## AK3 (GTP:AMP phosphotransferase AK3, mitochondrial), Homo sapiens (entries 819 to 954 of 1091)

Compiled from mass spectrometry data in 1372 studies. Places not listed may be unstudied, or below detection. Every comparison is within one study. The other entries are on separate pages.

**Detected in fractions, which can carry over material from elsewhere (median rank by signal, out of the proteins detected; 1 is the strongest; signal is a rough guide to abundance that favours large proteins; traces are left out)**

- HAP1 cells, mitochondria | no. 530 of 2700 (1 study)
- MCF-12F cells, mitochondria | no. 470 of 2100 (1 study)
- PC-3 cells, membranes | no. 740 of 4600 (1 study)
- HepG2 cells, mitochondria | no. 450 of 1700 (1 study)
- glioblastoma cells, mitochondria-associated membranes | no. 960 of 7500 (1 study)
- kidney organoids, cellular fraction | no. 740 of 4100 (1 study)
- retinal pigment epithelium, mitochondria-enriched fraction | no. 780 of 4100 (1 study)
- MDA-MB-231 cells, mitochondria | no. 560 of 2100 (1 study)
- U2OS cells, mitochondria | no. 580 of 2100 (1 study)
- HCT116 cells, nucleus | no. 870 of 4700 (1 study)
- IMR-90 cells, soluble fraction | no. 1100 of 7100 (1 study)
- MOLM-13 cells, mitochondria | no. 600 of 2100 (1 study)
- Huh7 cells, cytoplasm | no. 1000 of 5700 (1 study)
- trophectoderm stem cells, nanovesicles | no. 600 of 2100 (1 study)
- foreskin fibroblasts, cytoplasm | no. 1000 of 5900 (1 study)
- HEK293F cells, microsomes | no. 800 of 3500 (1 study)
- lung, soluble fraction | no. 660 of 2300 (1 study)
- NCI-H358 cells in decellularized lung scaffold, extracellular matrix extract (Homo sapiens with Rattus norvegicus) | no. 770 of 3000 (1 study)
- HUVEC, culture medium | no. 830 of 3100 (1 study)
- kidney organoids, extracellular matrix | no. 910 of 3500 (1 study)
- HEK293 cells, soluble fraction | no. 1000 of 4300 (1 study)
- KE-37 cells, centrosomes | no. 870 of 3000 (1 study)
- LS1034 cells, culture medium | no. 1200 of 5700 (1 study)
- angular gyrus, Sarkosyl-soluble fraction | no. 1000 of 4000 (1 study)
- iPSC-derived cortical neurons, insoluble fraction | no. 940 of 3200 (1 study)
- nasal epithelial cells, mucus | no. 1000 of 4000 (1 study)
- bronchial epithelial cells, mucus | no. 1100 of 4000 (1 study)
- HEK293F cells, cytoplasm | no. 1300 of 5700 (1 study)
- vascular smooth muscle cells, extracellular vesicles | no. 1100 of 3900 (1 study)
- hippocampus, lysis buffer extract | no. 1200 of 4300 (1 study)
- LAPC-4 cells, extracellular vesicles | no. 1400 of 5600 (1 study)
- angular gyrus, sarkosyl-insoluble fraction | no. 1800 of 7500 (1 study)

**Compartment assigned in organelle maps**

- mitochondrion | U2OS cells, NCI-H1975 cells, NCI-H2009 cells, NCI-H727 cells, Flp-In 293 cells, MRC-5 cells, fibroblasts, HFFF2 cells, liver, HEK293 cells, SGBS adipocytes, THP-1 cells, iNeurons, iPSC-CMs, CFBE41o- cells, A549 cells

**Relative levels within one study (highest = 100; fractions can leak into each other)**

- bone cancer cell lines 100, pleura cancer cell lines 86, upper aerodigestive tract cancer cell lines 68, liver cancer cell lines 62, down to kidney cancer cell lines 29
- HCC38 cells 100, MCF7 cells 65, SUM149PT cells 63, T47D cells 57, down to HCC1143 cells 41
- HCC1937 cells 100, HCC2157 cells 92, BT-549 cells 84, MDA-MB-231 cells 60, down to SUM185PE cells 29
- cortical neurons 100, neural progenitor cells 92, induced pluripotent stem cells 23
- hepatocytes 100, Kupffer cells 17, hepatic stellate cells 16, liver sinusoidal endothelial cells 5
- foreskin fibroblasts 100, induced pluripotent stem cells 55, embryoid bodies 52
- foreskin fibroblasts 100, embryoid bodies 62, embryonic stem cells 52
- HEL92.1.7 cells 100, UT-7 cells 59, ME-1 cells 42, SET-2 cells 31, down to PLB-985 cells 4
- COG-LL-355h cells 100, Kasumi-10 cells 80, Kasumi-9 cells 77, TMD5 cells 73, down to P12-ICHIKAWA cells 24
- SU.86.86 cells 100, TT cells 82, KYSE-270 cells 29, COR-L24 cells 16
- HUVEC 100, iPSC-derived endothelial cells 52, induced pluripotent stem cells 18
- fractions of trophectoderm stem cells: nanovesicles 100, whole 47, extracellular vesicles 27
- CAL-33 cells 100, Jurkat cells 38, SK-N-AS cells 19, HEK293T cells 15
- RPE1 cells 100, U2OS cells 49, HCT116 cells 35, HEK293T cells 21
- HepG2 cells 100, Hep3B cells 83, SNU-387 cells 44, HuH-6 cells 37, down to PLC/PRF/5 cells 9
- MCF7 cells 100, BLM cells 55, A431 cells 53, K562 cells 52, down to Jurkat cells 13
- HPAC cells 100, Panc 10.05 cells 70, SW1990 cells 52, AsPC-1 cells 40, down to PANC-1 cells 20
- HepG2 cells 100, LNCaP cells 54, A549 cells 16, HEK293 cells 14, down to U2OS cells 5
- HepG2 cells 100, Hep3B cells 83, SNU-387 cells 43, Huh-6 cells 37, down to PH5CH-LTm cells 7
- NCI-H1437 cells culture medium 100, NCI-H23 cells culture medium 51, NCI-H1975 cells culture medium 45
- astrocytes 100, GIN31 cells 91, GIN28 cells 55, GIN8 cells 34
- astrocytes membranes 100, GIN31 cells membranes 76, GIN28 cells membranes 49, GIN8 cells membranes 32
- pancreatic stellate cells 100, PANC-1 and stellate cell co-culture 34
- NIH:OVCAR-3 cells 100, KURAMOCHI cells 78, IGROV1 cells 74, ES-2 cells 60, down to JHOC-5 cells 32
- fractions of neural stem cells: cytosol 100, whole 95, nucleus 29
- MOLM-16 cells 100, NOMO-1 cells 56, K562 cells 30
- MCF10A cells 100, BT-549 cells 28, MDA-MB-231 cells 12
- fractions of HEK293T cells: whole 100, REEP5-positive ER membrane vesicles 43, microsomes 33
- fractions of MDA-MB-231 cells: motile vesicles 100, blebbisomes 60, large extracellular vesicles 23, small extracellular vesicles 3

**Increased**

- 6 Gy irradiation (48 h) vs untreated, in PBRM1 knockout cells [human 1BR3-hTERT immortalized fibroblasts]: 1.7-fold (n=2)
- RTCB knockout vs non-targeting control, both pre-treated with interferon alpha [human A549 lung adenocarcinoma cells pre-treated with interferon alpha]: 1.8-fold (n=4)
- osteogenic induction for 14 days vs growth medium (day 0), mock control cells [human ASC/TERT1 adipose-derived mesenchymal stem cells carrying an empty vector]: 2-fold (n=3)
- osteogenic induction for 14 days vs growth medium (day 0), control shRNA cells [human ASC/TERT1 adipose-derived mesenchymal stem cells carrying a control shRNA vector]: 2.2-fold (n=3)
- SARS-CoV-2 infection vs mock [primary human brain astrocytes cultured from healthy cortical tissue]: 1.5-fold (n=3)
- HIV-1 and SARS-CoV-2 co-infection vs mock [primary human brain astrocytes cultured from healthy cortical tissue]: 1.7-fold (n=3)
- adipogenic differentiation (14 days) vs undifferentiated [human bone marrow-derived mesenchymal stromal cells expanded in culture]: 1.8-fold (n=5)
- TWS119 (7 µmol/L) vs DMSO [chronically stimulated human primary CD8+ T cells expanded in culture]: 1.7-fold (n=3)
- day 25 vs day 0 of differentiation [human cerebral organoids derived from stem cells]: 1.4-fold (n=4)
- day 43 vs day 0 of differentiation [human cerebral organoids derived from stem cells]: 1.3-fold (n=4)
- cortical organoids (BrainPhys medium) vs undifferentiated iPSCs [10-week cortical organoids differentiated from human induced pluripotent stem cells vs human induced pluripotent stem cells (UCLiOO017-A-1 line)]: 3.1-fold (n=3)
- p62 knockdown vs control shRNA [cultured human cancer cells carrying mutant p53 R273H]: 1.5-fold (n=2)
- p53 and p62 double knockdown vs control shRNA [cultured human cancer cells carrying mutant p53 R273H]: 1.8-fold (n=2)
- STM METTL3 inhibitor vs DMSO [cultured human cells]: 1.7-fold (n=4)
- conversion into adipocyte-like cells vs non-converted fibroblasts [normal human dermal fibroblasts cultured in vitro]: 2.1-fold (n=6)
- 30 days of differentiation vs undifferentiated stem cells [human neocortex-derived neuroepithelial stem cell cultures]: 1.6-fold (n=3)
- 60 days of differentiation vs undifferentiated stem cells [human neocortex-derived neuroepithelial stem cell cultures]: 4.2-fold (n=3)
- 90 days of differentiation vs undifferentiated stem cells [human neocortex-derived neuroepithelial stem cell cultures]: 4.6-fold (n=3)
- 120 days of differentiation vs undifferentiated stem cells [human neocortex-derived neuroepithelial stem cell cultures]: 5.4-fold (n=2)
- rosiglitazone vs solvent control [adipocytes differentiated in culture from stromal vascular fraction cells of human subcutaneous adipose tissue]: 3.5-fold (n=7)
- embryoid body differentiation vs undifferentiated stem cells [embryoid bodies differentiated from human H9 embryonic stem cells vs human H9 embryonic stem cells]: 1.5-fold (n=3)
- doxycycline-induced EWSR1-FLI1 knockdown vs untreated [human EW-7 Ewing sarcoma cells with doxycycline-inducible EWSR1-FLI1 shRNA]: 1.9-fold (n=3)
- YRDC knockdown vs control knockdown, both in high threonine medium [human GSC456 glioblastoma stem cells]: 1.5-fold (n=4)
- MRPS27 knockout vs wild type [human HEK293 cells]: 1.8-fold (n=4)
- MRPS31 knockout vs wild type [human HEK293 cells]: 2.1-fold (n=4)
- hypoxia (1% O2, 1 week) vs normoxia (21% O2) [human HEK293 wild-type cells]: 1.7-fold (n=3)
- DMAC1 knockout vs wild type [human HEK293T cells]: 1.7-fold (n=3)
- NDUFB10 knockout vs wild type [human HEK293T cells]: 1.7-fold (n=3)
- day 12 of hepatogenic differentiation vs day 0 undifferentiated [human induced pluripotent stem cells undergoing hepatogenic differentiation]: 3.4-fold (n=4)
- day 12 of HC3X differentiation vs day 0 undifferentiated [human induced pluripotent stem cells undergoing hepatogenic differentiation]: 5.7-fold (n=4)
- day 20 of HC3X differentiation vs day 0 undifferentiated [human induced pluripotent stem cells undergoing hepatogenic differentiation]: 7.7-fold (n=4)
- follistatin vs untreated [human embryonic stem cell-derived skeletal muscle myotubes (GENEA016 line) differentiated in culture]: 1.6-fold (n=3)
- venetoclax-azacitidine resistant subline vs parental [human HL-60 acute myeloid leukemia cells]: 2.1-fold (n=4)
- narciclasine (24 h) vs DMSO [human HMC3 microglial cells]: 1.9-fold (n=3)
- Torin2 (24 h) vs DMSO [human HMC3 microglial cells]: 2.1-fold (n=3)
- PHD2 and GSTP1 double knockout vs control [human HT29 colorectal cancer cells]: 2.1-fold (n=3)
- day 7 vs day 0 of differentiation [human imBMEP-A immortalized bone marrow erythroid progenitor cells]: 1.7-fold (n=8)
- replicative senescent vs proliferative [NP-40-insoluble fraction of human IMR90 lung fibroblasts]: 3.2-fold (n=4)
- replicative senescent vs proliferative, both ATP-supplemented [NP-40-insoluble fraction of human IMR90 lung fibroblasts]: 2.5-fold (n=4)
- replicative senescent vs proliferative [NP-40-soluble fraction of human IMR90 lung fibroblasts]: 1.6-fold (n=4)
- replicative senescent vs proliferative, both ATP-supplemented [NP-40-soluble fraction of human IMR90 lung fibroblasts]: 1.8-fold (n=4)
- replicative senescent vs proliferative [total lysate of human IMR90 lung fibroblasts]: 1.5-fold (n=4)
- Inflachromene (5 days) vs untreated [proliferative early-passage human IMR90 lung fibroblasts]: 3.1-fold (n=3)
- serum starvation (0.01% FBS, 1 day) vs complete medium [proliferative early-passage human IMR90 lung fibroblasts]: 1.6-fold (n=3)
- induced hepatocytes vs iPSCs, both control [induced hepatocytes differentiated from human iPSCs in culture vs human induced pluripotent stem cells]: 5.2-fold (n=5)
- Ngn2-induced neurons (18 days) vs hiPSCs [human hiPSC-derived Ngn2-induced neurons vs human hiPSCs]: 10-fold (n=2)
- day 2 vs day 0 of neuronal differentiation [H9 human embryonic stem cells differentiating into induced neurons by NGN2 induction]: 1.5-fold (n=2)
- day 4 vs day 0 of neuronal differentiation [H9 human embryonic stem cells differentiating into induced neurons by NGN2 induction]: 2.1-fold (n=2)
- day 6 vs day 0 of neuronal differentiation [H9 human embryonic stem cells differentiating into induced neurons by NGN2 induction]: 2.4-fold (n=2)
- day 8 vs day 0 of neuronal differentiation [H9 human embryonic stem cells differentiating into induced neurons by NGN2 induction]: 1.8-fold (n=2); this study has 2 more such comparisons
- 9 days of differentiation vs undifferentiated iPSCs [human iPSC-derived NGN2-induced glial-free excitatory neurons (igNeurons) differentiated from iPSCs]: 7.5-fold (n=3)
- day 40 neurons vs undifferentiated iPSCs [human iPSC-derived NGN2-induced glial-free excitatory neurons (igNeurons) differentiated from iPSCs]: 17-fold (n=3)
- day 7 of neuronal induction vs undifferentiated iPSCs [human iPSC-derived cells carrying doxycycline-inducible NGN2, cultured feeder-free]: 2.7-fold (n=3)
- day 14 of neuronal induction vs undifferentiated iPSCs [human iPSC-derived cells carrying doxycycline-inducible NGN2, cultured feeder-free]: 2.9-fold (n=3)
- day 60 vs day 5 of maturation, wild type [human iPSC-derived cardiomyocytes]: 9.1-fold (n=3)
- iPSC-derived endothelial cells (day 21) vs undifferentiated iPSCs [human iPSC-derived endothelial cells vs human induced pluripotent stem cells]: 2.7-fold (n=3)
- day 17 of differentiation vs day 0 [human induced pluripotent stem cells differentiated into keratinocytes in culture]: 3.5-fold (n=5)
- day 3 of neuronal differentiation vs undifferentiated iPSCs [human KOLF2.1J iPSCs differentiated into neurons in culture]: 2.1-fold (n=5)
- day 7 of neuronal differentiation vs undifferentiated iPSCs [human KOLF2.1J iPSCs differentiated into neurons in culture]: 2.7-fold (n=5)
- day 10 of neuronal differentiation vs undifferentiated iPSCs [human KOLF2.1J iPSCs differentiated into neurons in culture]: 3.3-fold (n=5)
- day 14 of neuronal differentiation vs undifferentiated iPSCs [human KOLF2.1J iPSCs differentiated into neurons in culture]: 3.5-fold (n=5); this study has 2 more such comparisons
- day 3 vs day 0 of doxycycline-induced NGN3 differentiation [human NGN3-inducible iPSC-derived neurons (NGN3m line) differentiated in culture]: 1.8-fold (n=3)
- day 5 vs day 0 of doxycycline-induced NGN3 differentiation [human NGN3-inducible iPSC-derived neurons (NGN3m line) differentiated in culture]: 2.8-fold (n=3)
- day 4 of differentiation vs day 0 iPSCs [human Ff-I01 iPSCs differentiated into hepatocyte-like cells in 2D culture]: 1.7-fold (n=2)
- day 7 of differentiation vs day 0 iPSCs [human Ff-I01 iPSCs differentiated into hepatocyte-like cells in 2D culture]: 3-fold (n=3)
- day 9 of differentiation vs day 0 iPSCs [human Ff-I01 iPSCs differentiated into hepatocyte-like cells in 2D culture]: 2.7-fold (n=3)
- day 11 of differentiation vs day 0 iPSCs [human Ff-I01 iPSCs differentiated into hepatocyte-like cells in 2D culture]: 3.8-fold (n=3); this study has 3 more such comparisons
- apical-out suspension culture vs Matrigel culture, both in differentiation medium for 6 days [human jejunal enteroids derived from adult stem cells]: 1.7-fold (n=4)
- PMA vs untreated, in SNORD127-inactivated cells [human K562 cells with SNORD127 gene inactivated]: 2.9-fold (n=3)
- PMA vs untreated, in SNORD98-inactivated cells [human K562 cells with SNORD98 gene inactivated]: 2-fold (n=4)
- PMA vs untreated, in SNORD91A-inactivated cells [human K562 cells with SNORD91A gene inactivated]: 1.8-fold (n=4)
- heat shock (1 h recovery) vs mock shock [NP-40-soluble proteins of human K562 cells]: 1.3-fold (n=3)
- differentiation day 1 (24 h) vs proliferating myoblasts (day -1) [immortalized human KM155C25 skeletal muscle satellite cells]: 1.5-fold (n=3)
- differentiation day 2 (48 h) vs proliferating myoblasts (day -1) [immortalized human KM155C25 skeletal muscle satellite cells]: 1.8-fold (n=3)